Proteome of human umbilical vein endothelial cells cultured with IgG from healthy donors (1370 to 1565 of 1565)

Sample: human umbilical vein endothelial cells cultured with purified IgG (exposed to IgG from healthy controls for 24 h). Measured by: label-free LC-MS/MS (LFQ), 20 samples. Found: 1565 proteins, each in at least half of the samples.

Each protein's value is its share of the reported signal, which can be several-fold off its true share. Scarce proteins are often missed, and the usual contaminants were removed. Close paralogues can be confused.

symbol,share (ppm)
SMAD3,41
SCCPDH,41
CYC1,41
TRIR,41
NAE1,41
EMC2,41
FEN1,41
DPM1,41
GAR1,41
HEBP1,41
BCAT1,40
SURF4,40
UBQLN1,40
EIF1/EIF1B,40
TCEA1,40
PSMB8,40
NOP58,40
IVD,40
THOP1,40
TMED1,40
DNAJC3,40
SQSTM1,40
Q96DP0,40
PIGK,39
JPT2,39
ACADM,39
HM13,39
FLII,38
SNRNP200,38
RBM39,38
ARFGAP1,38
MCM2,38
DYNC1LI1,38
GNAQ,38
UBXN4,38
HMGB3,38
TMEM165,38
SLK,37
ABCD3,37
ABHD10,37
MYO5A,37
LRRC47,37
ADAR,37
NDUFB9,37
RANBP2,36
SH3GLB1,36
PRMT5,36
TMEM33,36
OPA1,36
BAG3,36
TSN,36
SF3B4,35
TIPRL,35
SAFB,35
CTSC,35
STAB1,35
PRKACA,35
APEH,35
CD276,35
NPLOC4,35
DKFZp686N02209,34
ATIC,34
FAF2,34
API5,34
MTX2,34
ZMPSTE24,34
NPTN,34
RSU1,34
SMARCA4,34
TM9SF4,34
ICAM1,34
AGFG1,33
COPZ1,33
LSM12,33
PTPA,33
COL18A1,33
DCXR,33
DYSF,33
GPX1,32
SYNJ2BP,32
FSTL1,32
SNTB2,32
CIRBP,32
KPNA6,32
PRPF6,32
HMOX1,32
OSBP,32
NECAP2,31
NDUFV1,31
LUZP1,31
UBXN1,31
LRPAP1,31
NUP205,31
HAGH,31
NUP93,31
SDCBP,31
ACP1,30
CD46,30
TST,30
CRK,30
SAMM50,30
GPX8,30
SDF2L1,30
ARF6,29
ND5,29
NDUFB4,29
CZIB,29
ABCF2,29
PPP5C,29
SUMF2,29
GET3,29
NDRG1,29
EIF2B2,28
CSNK2A1/CSNK2A3,28
CNRIP1,28
CNP,28
SRP54,28
GRB2,28
CD81,28
FAM3C,27
KPNA1,27
CPD,27
RBM12,27
EIF2AK2,27
NAGA,27
HPCAL1/HPCA,27
DNAJB1,27
UNC45A,27
GALK1,26
PTGS1,26
HIBADH,26
TAPBP,26
COPS6,26
PRPS1/PRPS1L1,25
P3H3,25
U2AF1,25
AP3D1,25
NDUFV2,25
PCDH1,25
GOT1,25
RAI14,25
TBL2,25
EIF3K,24
ARFGAP2,24
RAB32,24
EEF1E1,24
MMRN2,24
LSS,23
DSP,23
SYPL1,23
LSM2,23
ADAM9,22
FKBP11,22
ITPR2,21
AGK,21
DBI,21
DDX46,21
DNAJC13,21
CUTA,21
SKIC8,20
ARL1,20
SDF4,20
CDK1,20
TOP2B,20
SPR,20
ALDH16A1,19
AP3M1,19
SEPTIN10,19
SNW1,19
EMC7,18
HYPK,18
LMO7,18
FERMT3,18
PLXND1,18
ADK,18
PLPBP,18
ARL6IP5,17
GMPPA,16
ACTR10,16
CYP51A1,16
NIT2,16
SPATS2L,16
PCYT1A/PCYT1B,15
HADH,15
RPS24,15
ARL2,14
BDH2,14
ATP13A1,14
HSD17B2,14
PFDN2,14
ITGA6,13
SNRPA1,12
FAM98B,11
PROCR,10
P78328,9.3
PCBD1,7.5